# Drosophila melanogaster pzg (LD15904p)

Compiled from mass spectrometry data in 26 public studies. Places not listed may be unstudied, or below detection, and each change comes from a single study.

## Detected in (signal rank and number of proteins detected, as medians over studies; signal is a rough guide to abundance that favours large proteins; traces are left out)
  S2 cells (Drosophila melanogaster with Cricket paralysis virus) — no. 330 of 1400 (1 study)
  S2 cells — no. 350 of 1400 (1 study)
  S2R+ cells — no. 690 of 4200 (1 study)
  head — no. 1200 of 5300 (3 studies, 670 to 1600)
  trachea — no. 450 of 700 (1 study)
  prepupa — no. 1400 of 6900 (1 study)
  female reproductive tract — no. 780 of 1700 (1 study)
  male accessory gland — no. 770 of 1500 (1 study)
  larva — no. 1500 of 5100 (2 studies, 1200 to 1700)
  embryo — no. 850 of 1600 (1 study)
  whole body — no. 1700 of 4900 (2 studies, 1100 to 2300)
  flight muscle — no. 1400 of 2200 (1 study)
  midgut — no. 1500 of 2400 (1 study)
  testis — no. 3100 of 5700 (1 study)

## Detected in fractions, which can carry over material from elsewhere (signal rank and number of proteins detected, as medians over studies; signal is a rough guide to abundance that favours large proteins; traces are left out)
  embryo, nuclear matrix — no. 21 of 1300 (1 study)
  Kc167 cells, nucleus — no. 190 of 3600 (1 study)
  embryo, nucleus — no. 210 of 3600 (1 study)
  L2-4 cells, chromatin — no. 440 of 3400 (1 study)
  brain, mitochondria — no. 440 of 2000 (1 study)
  L2-4 cells, final pellet — no. 750 of 3300 (1 study)
  L2-4 cells, membranes — no. 930 of 3900 (1 study)
  L2-4 cells, soluble nuclear extract — no. 950 of 3800 (1 study)

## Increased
  P. entomophila infection (16 h) vs uninfected, in dissected guts of adult female Drosophila melanogaster: 3.2-fold (n=5)
  0 h RPF vs -4 h RPF, in midguts of w1118 Drosophila melanogaster animals: 1.8-fold (n=4)
  Fl(2)d knockdown vs lacZ control knockdown, in Drosophila S2R+ cells: 1.5-fold (n=4)

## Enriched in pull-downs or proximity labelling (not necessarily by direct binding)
  NTAP-Ph pull-down vs mock pull-down, in anti-protein A pull-downs from cryo-milled Drosophila melanogaster embryos: 4-fold (n=3)
  cytosolic V5-TurboID vs lacZ without TurboID, in NeutrAvidin pull-downs of biotinylated proteins from fat body of Drosophila melanogaster larvae 6 h after wing imaginal disc ablation: 23-fold (n=3)
  Flag-Blanks pull-down vs untagged parental cells, in anti-FLAG pull-downs from Drosophila melanogaster S2 cells: quantified only in Flag-Blanks (n=3)
  hangover-FLAG anti-FLAG IP vs untagged control anti-FLAG IP, in nuclear extracts of Drosophila S2 cells: 14-fold (n=3)
  hangover-GFP anti-GFP IP vs untagged control anti-GFP IP, in nuclear extracts of Drosophila S2 cells: 14-fold (n=3)

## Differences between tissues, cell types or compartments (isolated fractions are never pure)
  jump muscle vs flight muscle, in Drosophila melanogaster: 1.9-fold higher (n=2)

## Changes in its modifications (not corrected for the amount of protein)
  K730 SUMOylation (diGly remnant on lysine) (Q9VP57): 6xHis-SUMO-TR pull-down vs wild-type control pull-down, in ovaries of adult Drosophila melanogaster, Ni-affinity purified and K-GG enriched: 36-fold higher (n=3)